IGL@ IGL@ protein in Homo sapiens

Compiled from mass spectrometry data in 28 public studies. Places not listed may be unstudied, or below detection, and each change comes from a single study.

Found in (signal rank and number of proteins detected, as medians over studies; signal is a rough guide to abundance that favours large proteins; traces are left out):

- colon mucosa; no. 40 of 3100 (2 studies, 24 to 57)
- thrombus; no. 36 of 2300 (1 study)
- mitral valve; no. 39 of 780 (1 study)
- nasal mucosa; no. 59 of 860 (1 study)
- interventricular septum; no. 150 of 5400 (1 study)
- kidney perfusate; no. 40 of 310 (1 study)
- breast milk; no. 59 of 460 (1 study)
- meninges; no. 160 of 2400 (1 study)
- carotid artery; no. 70 of 370 (1 study)
- skeletal muscle interstitial fluid; no. 110 of 380 (1 study)
- macrophages; no. 380 of 3900 (1 study)
- liver perfusate; no. 85 of 170 (1 study)
- pancreas; no. 430 of 2600 (2 studies)
- leukocytes; no. 400 of 880 (1 study)
- blood platelets; no. 1100 of 4100 (1 study)
- meningioma; no. 860 of 2100 (1 study)
- colon; no. 1400 of 3500 (2 studies, 160 to 2700)
- HEL cells; no. 3000 of 5500 (1 study)
- municipal wastewater influent (microbial community with Homo sapiens); no. 5500 of 9000 (1 study)

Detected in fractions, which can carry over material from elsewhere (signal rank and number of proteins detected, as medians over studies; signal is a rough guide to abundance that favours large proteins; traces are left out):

- breast milk, milk serum; no. 38 of 200 (1 study)
- A549 cells, late endosomes (Homo sapiens with Influenza A virus); no. 540 of 7200 (1 study)
- spinal microtissues, culture medium; no. 200 of 830 (1 study)
- NALM-6 cells, SMA-resistant membranes; no. 170 of 580 (1 study)
- induced pluripotent stem cells, culture medium; no. 340 of 1600 (1 study)
- Jurkat cells, SMA-resistant membranes; no. 370 of 1500 (1 study)
- kidney tubulointerstitium, extracellular matrix-enriched fraction; no. 450 of 1500 (1 study)
- A549 cells, early endosomes (Homo sapiens with Influenza A virus); no. 1700 of 7400 (1 study)

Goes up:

- pancreatic ductal adenocarcinoma vs normal — formalin-fixed paraffin-embedded pancreas tissue from people — 2.7x (n=9)

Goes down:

- triple-negative breast tumor vs matched adjacent non-tumor tissue — surgically resected breast tissue from patients with triple-negative breast cancer — 4.1x (n=9)
- primary colorectal cancer tumour vs normal colon tissue — formalin-fixed paraffin-embedded tissue from colorectal cancer patients — 1.8x (n=16)
- colorectal adenocarcinoma vs matched benign colonic mucosa — colorectal adenocarcinoma tissue of colorectal cancer patients vs colonic mucosa of colorectal cancer patients — 1.9x (n=15)
- M2a vs M1 polarization, both in 2D culture — human macrophages cultured on type I collagen — 2.9x (n=2)
- psoriatic lesional skin vs healthy skin — skin biopsies of human volunteers and psoriasis patients — 2.1x (n=5)

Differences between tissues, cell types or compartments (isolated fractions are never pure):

- late vs early endosomes, infected without amphotericin B — Homo sapiens A549 cells — 3.9x higher (n=3)